Mus musculus Cnnm1 Metal transporter CNNM1 [Q0GA42]

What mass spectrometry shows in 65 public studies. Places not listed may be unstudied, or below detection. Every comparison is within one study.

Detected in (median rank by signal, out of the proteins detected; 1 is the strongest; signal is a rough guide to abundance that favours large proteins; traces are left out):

• cortical GFP-negative cells: #1600 of 4700 (1 study)
• dentate gyrus: #1700 of 4700 (1 study)
• thalamus: #2900 of 8800 (1 study)
• prefrontal cortex: #2800 of 6300 (2 studies, 1900 to 3700)
• striatum: #3000 of 7200 (4 studies, 2000 to 3900)
• brain: #3200 of 6000 (22 studies, middle half 2500 to 3500)
• nucleus accumbens: #3000 of 5400 (1 study)
• cerebral cortex: #3400 of 6500 (8 studies, middle half 2000 to 3600)
• cerebellum: #3600 of 6700 (4 studies, 2300 to 3700)
• hippocampus: #3300 of 5600 (14 studies, middle half 2800 to 3600)
• hypothalamus: #3800 of 6600 (2 studies, 3000 to 4700)
• retina: #4100 of 5900 (2 studies, 3100 to 5000)
• liver: #6100 of 11000 (1 study)
• cortical neurons: #5500 of 8600 (1 study)
• kidney: #6800 of 11000 (1 study)

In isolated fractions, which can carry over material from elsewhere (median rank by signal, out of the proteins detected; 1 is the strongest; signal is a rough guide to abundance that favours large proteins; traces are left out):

• brain, membranes: #720 of 3900 (1 study)
• brain and spinal cord, myelin: #910 of 4400 (1 study)
• cerebral cortex, synaptoneurosomes: #1400 of 8600 (1 study)
• striatum, synaptosomes: #1900 of 7800 (1 study)

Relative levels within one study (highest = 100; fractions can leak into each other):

• brain 100, liver 38, kidney 28

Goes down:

• mouse MIN6 pancreatic beta-cells | Tmed6 knockdown vs control | 1.6x (n=4)

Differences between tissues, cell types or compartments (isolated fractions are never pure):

• Mus musculus | GFP-positive interneurons vs GFP-negative cells, both sham | 2.1x lower (n=6)
• Mus musculus | dorsal spinal cord vs dorsal root ganglia | quantified only in Spinal cord (n=6)
• Mus musculus | kidney vs brain | 3.6x lower (n=2)
• Mus musculus | liver vs brain | 2.7x lower (n=2)

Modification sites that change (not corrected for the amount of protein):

• S839 phosphorylation (Q0GA42): cortex of 4-6 week-old mice | TrkC D240A;D242A knock-in vs wild type | 1.4x higher (n=4)
• S933 phosphorylation (Q0GA42): cultured hippocampal neurons from mouse embryos (DIV21) | high KCl (56 mM, 5 min) vs low KCl (5.6 mM, 5 min) | 1.9x lower (n=4)